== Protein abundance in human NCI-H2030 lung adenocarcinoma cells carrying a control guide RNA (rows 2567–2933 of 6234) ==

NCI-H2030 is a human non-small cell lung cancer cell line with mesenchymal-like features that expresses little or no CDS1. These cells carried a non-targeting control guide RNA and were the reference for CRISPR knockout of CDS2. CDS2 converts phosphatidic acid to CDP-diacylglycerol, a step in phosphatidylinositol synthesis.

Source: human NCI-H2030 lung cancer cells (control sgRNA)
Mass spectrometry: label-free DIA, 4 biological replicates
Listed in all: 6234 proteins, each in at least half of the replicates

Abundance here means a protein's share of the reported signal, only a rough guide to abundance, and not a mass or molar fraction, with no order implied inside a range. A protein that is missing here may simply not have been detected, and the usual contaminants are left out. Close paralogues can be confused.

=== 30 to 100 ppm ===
AARS2, Alanine--tRNA ligase, mitochondrial
AATF, Protein AATF
ABCB7, Iron-sulfur clusters transporter ABCB7, mitochondrial
ABCC1, Multidrug resistance-associated protein 1
ABCC3/ABCC1, ATP-binding cassette sub-family C member 3
ABCF3, ATP-binding cassette sub-family F member 3
ABHD10, Palmitoyl-protein thioesterase ABHD10, mitochondrial
ABHD11, sn-1-specific diacylglycerol lipase ABHD11
ABHD4, (Lyso)-N-acylphosphatidylethanolamine lipase
ABRAXAS2, BRISC complex subunit Abraxas 2
ACADSB, Short/branched chain specific acyl-CoA dehydrogenase, mitochondrial
ACBD3, Golgi resident protein GCP60
ACO1, Cytoplasmic aconitate hydratase
ACOX1, Peroxisomal acyl-coenzyme A oxidase 1
ADD2, Beta-adducin
ADPGK, ADP-dependent glucokinase
AGPAT1, 1-acyl-sn-glycerol-3-phosphate acyltransferase alpha
AHCYL2, Adenosylhomocysteinase 3
AKAP17A, A-kinase anchor protein 17A
ALDH5A1, Succinate-semialdehyde dehydrogenase, mitochondrial
ALG5, Dolichyl-phosphate beta-glucosyltransferase
APLP2, Amyloid beta precursor like protein 2
APP, Amyloid-beta precursor protein
ARFGEF2, Brefeldin A-inhibited guanine nucleotide-exchange protein 2
ARHGAP12, Rho GTPase-activating protein 12
ARHGEF11, Rho guanine nucleotide exchange factor 11
ARIH1, E3 ubiquitin-protein ligase ARIH1
ARL6IP6, ADP-ribosylation factor-like protein 6-interacting protein 6
ARMC1, Armadillo repeat-containing protein 1
ARPC1A, Actin-related protein 2/3 complex subunit 1A
ARPP19, cAMP-regulated phosphoprotein 19
ARSA, Arylsulfatase A
ARSB, Arylsulfatase B
ASCC1, Activating signal cointegrator 1 complex subunit 1
ATG9A, Autophagy-related protein 9A
ATL2, Atlastin-2
ATP11A, Phospholipid-transporting ATPase IH
AUP1, Lipid droplet-regulating VLDL assembly factor AUP1
B2M, Beta-2-microglobulin
BCKDHA, 2-oxoisovalerate dehydrogenase subunit alpha, mitochondrial
BCKDHB, 2-oxoisovalerate dehydrogenase subunit beta, mitochondrial
BET1, BET1 homolog
BICD2, Protein bicaudal D homolog 2
BLTP3A, Bridge-like lipid transfer protein family member 3A
BUD31, Protein BUD31 homolog
BYSL, Bystin
C8orf58, Uncharacterized protein C8orf58
C9orf78, Splicing factor C9orf78
CCDC134, Coiled-coil domain-containing protein 134
CCDC22, Coiled-coil domain-containing protein 22
CCDC25, Coiled-coil domain-containing protein 25
CCDC47, PAT complex subunit CCDC47
CCDC88A, Girdin
CDC42BPA/CDC42BPB, Serine/threonine-protein kinase MRCK alpha
CDC42BPB, Serine/threonine-protein kinase MRCK beta
CDK5RAP3, CDK5 regulatory subunit-associated protein 3
CENPA, Histone H3-like centromeric protein A
CHERP, Calcium homeostasis endoplasmic reticulum protein
CHMP2B, Charged multivesicular body protein 2b
CHTOP, Chromatin target of PRMT1 protein
CHURC1, Protein Churchill
CNOT1, CCR4-NOT transcription complex subunit 1
CNPY4, Protein canopy homolog 4
COG5, Conserved oligomeric Golgi complex subunit 5
COMMD2, COMM domain-containing protein 2
COPS7A, COP9 signalosome complex subunit 7a
CWF19L1, CWF19-like protein 1
DBR1, Lariat debranching enzyme
DCAF13, DDB1- and CUL4-associated factor 13
DCP1A, mRNA-decapping enzyme 1A
DCUN1D1, DCN1-like protein 1
DCXR, L-xylulose reductase
DDX49, Probable ATP-dependent RNA helicase DDX49
DGUOK, Deoxyguanosine kinase, mitochondrial
DHX38, Pre-mRNA-splicing factor ATP-dependent RNA helicase PRP16
DHX57, Putative ATP-dependent RNA helicase DHX57
DIDO1, Death-inducer obliterator 1
DMAC2L, ATP synthase subunit s, mitochondrial
DNAAF10, Dynein axonemal assembly factor 10
DNAAF5, Dynein axonemal assembly factor 5
DNAJC10, DnaJ homolog subfamily C member 10
DNLZ, DNL-type zinc finger protein
DPAGT1, UDP-N-acetylglucosamine--dolichyl-phosphate N-acetylglucosaminephosphotransferase
EDIL3, EGF-like repeat and discoidin I-like domain-containing protein 3
EI24, Etoposide-induced protein 2.4 homolog
EIF2D, Eukaryotic translation initiation factor 2D
ELMO2, Engulfment and cell motility protein 2
EMC3, ER membrane protein complex subunit 3
EPN1, Epsin-1
ERAP2, Endoplasmic reticulum aminopeptidase 2
ERBIN, Erbin
ERCC6L, DNA excision repair protein ERCC-6-like
ERI1, 3'-5' exoribonuclease 1
ERLIN2, Erlin-2
EXOC2, Exocyst complex component 2
EXOSC1, Exosome complex component CSL4
EXOSC3, Exosome complex component RRP40
EXOSC8, Exosome complex component RRP43
FADS1, Acyl-CoA (8-3)-desaturase
FAHD2A, Oxaloacetate tautomerase FAHD2A, mitochondrial
FAM177A1, Protein FAM177A1
FAM50A, Protein FAM50A
FAM83H, Protein FAM83H
FBXO22, F-box only protein 22
FDX1, Adrenodoxin, mitochondrial
FHL2, Four and a half LIM domains protein 2
FLOT2, Flotillin-2
FNBP1, Formin-binding protein 1
FNDC3B, Fibronectin type III domain-containing protein 3B
FNTA, Protein farnesyltransferase/geranylgeranyltransferase type-1 subunit alpha
FOXK1, Forkhead box protein K1
FRA10AC1, Protein FRA10AC1
FRK, Tyrosine-protein kinase FRK
GALNS, N-acetylgalactosamine-6-sulfatase
GATAD2A/GATAD2B, Transcriptional repressor p66-alpha
GID8, Glucose-induced degradation protein 8 homolog
GIGYF2, GRB10-interacting GYF protein 2
GLYR1, Cytokine-like nuclear factor N-PAC
GNA11, Guanine nucleotide-binding protein subunit alpha-11
GNE, Bifunctional UDP-N-acetylglucosamine 2-epimerase/N-acetylmannosamine kinase
GOLGA2, Golgin subfamily A member 2
GOLPH3, Golgi phosphoprotein 3
GPD1L, Glycerol-3-phosphate dehydrogenase 1-like protein
GPKOW, G-patch domain and KOW motifs-containing protein
GPN1, GPN-loop GTPase 1
HARS2, Histidine--tRNA ligase, mitochondrial
HDAC6, Protein deacetylase HDAC6
HIKESHI, Protein Hikeshi
HNRNPLL, Heterogeneous nuclear ribonucleoprotein L-like
INTS13, Integrator complex subunit 13
IPO11, Importin-11
IRGQ, Immunity-related GTPase family Q protein
ISY1, Pre-mRNA-splicing factor ISY1 homolog
ITSN1, Intersectin-1
JMJD6, Bifunctional arginine demethylase and lysyl-hydroxylase JMJD6
KCMF1, E3 ubiquitin-protein ligase KCMF1
KIF11, Kinesin-like protein KIF11
KLC2, Kinesin light chain 2
KRI1, Protein KRI1 homolog
LACTB2, Endoribonuclease LACTB2
LATS1, Serine/threonine-protein kinase LATS1
LCLAT1, Lysocardiolipin acyltransferase 1
LEMD3, Inner nuclear membrane protein Man1
LIG3, DNA ligase 3
LMAN2L, VIP36-like protein
LMF2, Lipase maturation factor 2
LPCAT3, Lysophospholipid acyltransferase 5
LRSAM1, E3 ubiquitin-protein ligase LRSAM1
LSG1, Large subunit GTPase 1 homolog
LSM3, U6 snRNA-associated Sm-like protein LSm3
LSS, Lanosterol synthase
LYPLAL1, Lysophospholipase-like protein 1
LYSMD2, LysM and putative peptidoglycan-binding domain-containing protein 2
MACO1, Macoilin
MAK16, Protein MAK16 homolog
MAN2B1, Lysosomal alpha-mannosidase
MAP4K4/MINK1, Mitogen-activated protein kinase kinase kinase kinase 4
MAX, Protein max
MBD2, Methyl-CpG-binding domain protein 2
MCRIP1, Mapk-regulated corepressor-interacting protein 1
MECR, Enoyl-[acyl-carrier-protein] reductase, mitochondrial
MEPCE, 7SK snRNA methylphosphate capping enzyme
MIX23, Protein MIX23
MPHOSPH10, U3 small nucleolar ribonucleoprotein protein MPP10
MPRIP, Myosin phosphatase Rho-interacting protein
MPZL1, Myelin protein zero-like protein 1
MRE11, Double-strand break repair protein MRE11
MRPL2, Large ribosomal subunit protein uL2m
MRPL20, Large ribosomal subunit protein bL20m
MRPL28, Large ribosomal subunit protein bL28m
MRPL30, Large ribosomal subunit protein uL30m
MRPL34, Large ribosomal subunit protein bL34m
MRPL35, Large ribosomal subunit protein bL35m
MRPL40, Large ribosomal subunit protein mL40
MRPL48, Large ribosomal subunit protein mL48
MRPL55, Large ribosomal subunit protein mL55
MRPS12, Small ribosomal subunit protein uS12m
MRPS21, Small ribosomal subunit protein bS21m
MRRF, Ribosome-recycling factor, mitochondrial
MSTO1, Protein misato homolog 1
MTFP1, Mitochondrial fission process protein 1
MTIF2, Translation initiation factor IF-2, mitochondrial
NAA25, N-alpha-acetyltransferase 25, NatB auxiliary subunit
NAT14, Probable N-acetyltransferase 14
NCBP3, Nuclear cap-binding protein subunit 3
NDUFA7, NADH dehydrogenase [ubiquinone] 1 alpha subcomplex subunit 7
NDUFS6, NADH dehydrogenase [ubiquinone] iron-sulfur protein 6, mitochondrial
NECAP2, Adaptin ear-binding coat-associated protein 2
NEGR1, Neuronal growth regulator 1
NHLRC2, NHL repeat-containing protein 2
NIF3L1, NIF3-like protein 1
NIPSNAP3A, Protein NipSnap homolog 3A
NME4, Nucleoside diphosphate kinase, mitochondrial
NOA1, Nitric oxide-associated protein 1
NOC4L, Nucleolar complex protein 4 homolog
NOL10, Nucleolar protein 10
NOL6, Nucleolar protein 6
NOL7, U3 small nucleolar RNA-associated protein NOL7
NOP14, Nucleolar protein 14
NRBP1, Nuclear receptor-binding protein
NTMT1, N-terminal Xaa-Pro-Lys N-methyltransferase 1
NUBP1, Cytosolic Fe-S cluster assembly factor NUBP1
NUDT19, Acyl-coenzyme A diphosphatase NUDT19
NUP160, Nuclear pore complex protein Nup160
NUP188, Nucleoporin NUP188
NUP43, Nucleoporin Nup43
NUP58, Nucleoporin p58/p45
NXF1, Nuclear RNA export factor 1
OAS3, 2'-5'-oligoadenylate synthase 3
ODR4, Protein odr-4 homolog
OGT, UDP-N-acetylglucosamine--peptide N-acetylglucosaminyltransferase 110 kDa subunit
OSMR, Oncostatin-M-specific receptor subunit beta
PALM, Paralemmin-1
PALS2, Protein PALS2
PANK4, 4'-phosphopantetheine phosphatase
PAPSS1, Bifunctional 3'-phosphoadenosine 5'-phosphosulfate synthase 1
PDCL3, Phosducin-like protein 3
PDPR, Pyruvate dehydrogenase phosphatase regulatory subunit, mitochondrial
PDS5B, Sister chromatid cohesion protein PDS5 homolog B
PDXP, Chronophin
PEX19, Peroxisomal biogenesis factor 19
PEX5, Peroxisomal targeting signal 1 receptor
PHF10, PHD finger protein 10
PHYH, Phytanoyl-CoA dioxygenase, peroxisomal
PICALM, Phosphatidylinositol-binding clathrin assembly protein
PIKFYVE, 1-phosphatidylinositol 3-phosphate 5-kinase
PITPNA, Phosphatidylinositol transfer protein alpha isoform
PKN2, Serine/threonine-protein kinase N2
PLAUR, Urokinase plasminogen activator surface receptor
PLD2, Phospholipase D2
PLGRKT, Plasminogen receptor (KT)
POGLUT3, Protein O-glucosyltransferase 3
POGZ, Pogo transposable element with ZNF domain
POLR1G, DNA-directed RNA polymerase I subunit RPA34
POLRMT, DNA-directed RNA polymerase, mitochondrial
PPFIBP1, Liprin-beta-1
PPIG, Peptidyl-prolyl cis-trans isomerase G
PPIL4, Peptidyl-prolyl cis-trans isomerase-like 4
PPP2R5E, Serine/threonine-protein phosphatase 2A 56 kDa regulatory subunit epsilon isoform
PPP3CA, Protein phosphatase 3 catalytic subunit alpha
PPP4R3B/PPP4R3A, Serine/threonine-protein phosphatase 4 regulatory subunit 3B
PQBP1, Polyglutamine-binding protein 1
PRKCI, Protein kinase C iota type
PRXL2A, Peroxiredoxin-like 2A
PTGES, Prostaglandin E synthase
PTGES2, Prostaglandin E synthase 2
PUS7, Pseudouridylate synthase 7 homolog
PYCR3, Pyrroline-5-carboxylate reductase 3
RAB2B, Ras-related protein Rab-2B
RAB3A, Ras-related protein Rab-3A
RAB9A, Ras-related protein Rab-9A
RASA1, Ras GTPase-activating protein 1
RBFOX2/RBFOX1, RNA binding protein fox-1 homolog 2
RBM10, RNA-binding protein 10
RBM12B, RNA-binding protein 12B
RBM22, Pre-mRNA-splicing factor RBM22
RCOR1, REST corepressor 1
RECQL5, ATP-dependent DNA helicase Q5
REXO4, RNA exonuclease 4
RIN1, Ras and Rab interactor 1
RMDN3, Regulator of microtubule dynamics protein 3
RNF40, E3 ubiquitin-protein ligase BRE1B
RNMT, mRNA cap guanine-N(7) methyltransferase
RPAP3, RNA polymerase II-associated protein 3
RRAGA, Ras-related GTP-binding protein A
RRP15, RRP15-like protein
RRP7A, Ribosomal RNA-processing protein 7 homolog A
RWDD1, RWD domain-containing protein 1
SACM1L, Phosphatidylinositol-3-phosphatase SAC1
SAP30BP, SAP30-binding protein
SCO2, Protein SCO2 homolog, mitochondrial
SDF4, 45 kDa calcium-binding protein
SDSL, Serine dehydratase-like
SEC16A, Protein transport protein Sec16A
SEC23B, Protein transport protein Sec23B
SEC24D, Protein transport protein Sec24D
SEL1L, Protein sel-1 homolog 1
SEPTIN8, Septin-8
SEZ6L2, Seizure 6-like protein 2
SH3GLB2, Endophilin-B2
SHMT1, Serine hydroxymethyltransferase, cytosolic
SIN3A, Paired amphipathic helix protein Sin3a
SIPA1, Signal-induced proliferation-associated protein 1
SKIC3, Superkiller complex protein 3
SLC25A15, Mitochondrial ornithine transporter 1
SLC25A21, Mitochondrial 2-oxodicarboxylate carrier
SLC30A7, Zinc transporter 7
SLC7A1, High affinity cationic amino acid transporter 1
SMARCC1, SWI/SNF complex subunit SMARCC1
SMARCC2, SWI/SNF complex subunit SMARCC2
SMPD4, Sphingomyelin phosphodiesterase 4
SMYD5, Protein-lysine N-trimethyltransferase SMYD5
SPATS2, Spermatogenesis-associated serine-rich protein 2
SPINT2, Kunitz-type protease inhibitor 2
SPNS1, Protein spinster homolog 1
SPRY4, Protein sprouty homolog 4
SRP19, Signal recognition particle 19 kDa protein
STAG2, Cohesin subunit SA-2
STAM2, Signal transducing adapter molecule 2
STK26, Serine/threonine-protein kinase 26
SUGP2, SURP and G-patch domain-containing protein 2
SUN2, SUN domain-containing protein 2
SUPT6H, Transcription elongation factor SPT6
SWAP70, Switch-associated protein 70
SYNE2, Nesprin-2
SYP, Synaptophysin
TACO1, Translational activator of cytochrome c oxidase 1
TASOR, Protein TASOR
TBC1D2B, TBC1 domain family member 2B
TBCC, Tubulin-specific chaperone C
TBCD, Tubulin-specific chaperone D
TBL1XR1, F-box-like/WD repeat-containing protein TBL1XR1
TDRKH, Tudor and KH domain-containing protein
TFIP11, Tuftelin-interacting protein 11
THOC1, THO complex subunit 1
TIMM21, Mitochondrial import inner membrane translocase subunit Tim21
TIMM23, Mitochondrial import inner membrane translocase subunit Tim23
TLR3, Toll-like receptor 3
TM7SF2, Delta(14)-sterol reductase TM7SF2
TMBIM1, Protein lifeguard 3
TMEM160, Transmembrane protein 160
TOR1A, Torsin-1A
TPP2, Tripeptidyl-peptidase 2
TRIM21, E3 ubiquitin-protein ligase TRIM21
TSG101, Tumor susceptibility gene 101 protein
TUBB4A, Tubulin beta-4A chain
TUBGCP2, Gamma-tubulin complex component 2
UBE2O, (E3-independent) E2 ubiquitin-conjugating enzyme
UBE2Q1, Ubiquitin-conjugating enzyme E2 Q1
UBFD1, Ubiquitin domain-containing protein UBFD1
UFL1, E3 UFM1-protein ligase 1
URM1, Ubiquitin-related modifier 1
USE1, Vesicle transport protein USE1
UTP14A, U3 small nucleolar RNA-associated protein 14 homolog A
UTP15, U3 small nucleolar RNA-associated protein 15 homolog
UTP6, U3 small nucleolar RNA-associated protein 6 homolog
VAC14, Protein VAC14 homolog
VAMP2, Vesicle-associated membrane protein 2
VKORC1L1, Vitamin K epoxide reductase complex subunit 1-like protein 1
VMA12, Vacuolar ATPase assembly protein VMA12
VPS16, Vacuolar protein sorting-associated protein 16 homolog
VPS33B, Vacuolar protein sorting-associated protein 33B
VPS45, Vacuolar protein sorting-associated protein 45
VPS52, Vacuolar protein sorting-associated protein 52 homolog
VWA8, von Willebrand factor A domain-containing protein 8
WAC, WW domain-containing adapter protein with coiled-coil
WASHC2A/WASHC2C, WASH complex subunit 2A
WASL, Actin nucleation-promoting factor WASL
WDR33, pre-mRNA 3' end processing protein WDR33
WDR36, WD repeat-containing protein 36
WDR4, tRNA (guanine-N(7)-)-methyltransferase non-catalytic subunit WDR4
WDR46, WD repeat-containing protein 46
WDR5, WD repeat-containing protein 5
WDR59, GATOR2 complex protein WDR59
WDR75, WD repeat-containing protein 75
WFS1, Wolframin
XAB2, Pre-mRNA-splicing factor SYF1
XDH, Xanthine dehydrogenase/oxidase
YIPF4, Protein YIPF4
YLPM1, YLP motif-containing protein 1
YTHDF1, YTH domain-containing family protein 1
YTHDF3, YTH domain-containing family protein 3
ZDHHC5, Palmitoyltransferase ZDHHC5
ZNF428, Zinc finger protein 428
ZNF512B, Zinc finger protein 512B
ZNRD2, Protein ZNRD2
ZPR1, Zinc finger protein ZPR1